Lipocalin-like domain-containing protein (BT_2083) in Bacteroides thetaiotaomicron

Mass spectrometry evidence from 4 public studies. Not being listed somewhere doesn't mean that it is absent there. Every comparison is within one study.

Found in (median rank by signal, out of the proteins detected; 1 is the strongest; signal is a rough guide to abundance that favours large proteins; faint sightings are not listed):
• cultured cells	no. 970 of 2000 (2 studies, 810 to 1100)

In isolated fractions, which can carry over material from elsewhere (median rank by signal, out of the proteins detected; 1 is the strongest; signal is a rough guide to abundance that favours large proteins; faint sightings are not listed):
• cultured cells, outer membrane vesicles	no. 69 of 760 (1 study)
• cultured cells, membranes	no. 520 of 3200 (1 study)

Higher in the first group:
• Bacteroides thetaiotaomicron VPI-5482 cultures in minimal medium | egg-white protein vs yeast protein as sole carbon source | 2.6-fold (n=4)
• outer membrane vesicles from cultures of Bacteroides thetaiotaomicron VPI-5482 | glucose-6-phosphate dehydrogenase (BT1221) deletion vs wild type | 3.9-fold (n=5)
• whole cells of Bacteroides thetaiotaomicron VPI-5482 | BT1221 (G6PDH) deletion vs wild type | 22-fold (n=6)
• whole cells of Bacteroides thetaiotaomicron VPI-5482 | rokA (glucokinase) deletion vs wild type | 19-fold (n=5)
• whole cells of Bacteroides thetaiotaomicron VPI-5482 | rokA deletion in ppGpp0 background vs ppGpp0 alone | 5.6-fold (n=6)

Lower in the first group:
• total membrane fraction of Bacteroides thetaiotaomicron VPI-5482 cultured anaerobically in rich medium | bamH deletion vs wild type | 1.6-fold (n=3)
• whole cells of Bacteroides thetaiotaomicron VPI-5482 | ppGpp0 in rokA deletion vs rokA deletion alone | 2.9-fold (n=5)